Title: Grem1 – Gremlin-1, Rattus norvegicus [O35793]

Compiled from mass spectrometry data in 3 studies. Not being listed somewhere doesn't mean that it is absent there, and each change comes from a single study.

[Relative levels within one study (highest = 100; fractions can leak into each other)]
• tumor cell spheroids 100, angiotumoroids 25, microvascular fragment spheroids 12

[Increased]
• angiotumoroids of primary rat breast tumor cells co-cultured with adipose-derived microvascular fragments in low-attachment culture vs spheroids of rat adipose-derived microvascular fragments grown in low-attachment culture; angiotumoroid (tumor cells plus microvascular fragments) vs microvascular fragment spheroid: 2.2× (n=4)
• primary cells from DMBA-induced mammary tumours of female Wistar rats, expanded in culture; 3D spheroid culture vs 2D monolayer culture: 2.2× (n=5)

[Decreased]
• angiotumoroids of primary rat breast tumor cells co-cultured with adipose-derived microvascular fragments in low-attachment culture vs spheroids of primary rat breast tumor cells grown in low-attachment culture; angiotumoroid (tumor cells plus microvascular fragments) vs tumor cell spheroid: 3.5× (n=4)

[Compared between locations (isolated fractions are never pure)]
• femoral bone tissue of rats; defect callus with scaffold vs contralateral bone, non-diabetic rats, 21 days: 3× lower (n=4)